**Bacillus subtilis ydeS Uncharacterized HTH-type transcriptional regulator YdeS [P96676]**

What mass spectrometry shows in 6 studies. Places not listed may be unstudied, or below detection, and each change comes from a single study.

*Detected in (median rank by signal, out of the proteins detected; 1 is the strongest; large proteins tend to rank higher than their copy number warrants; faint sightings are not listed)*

cultured cells; no. 860 of 1800 (3 studies, 600 to 1200)
spores and germinating cells; no. 950 of 1500 (1 study)
pellicle biofilm; no. 1600 of 2500 (1 study)

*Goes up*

1 mM diamide for 1 h vs untreated control [cytosolic proteins of Bacillus subtilis 168 trp+ grown in Belitsky minimal medium]: quantified only in diamide (n=3)

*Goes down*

60 min at 54 °C vs before heat shock, wild type [Bacillus subtilis cultures grown in LB medium at 37 °C]: 6.3x (n=3)
ymcA deletion vs wild type, before heat shock [Bacillus subtilis cultures grown in LB medium at 37 °C]: 3.4x (n=3)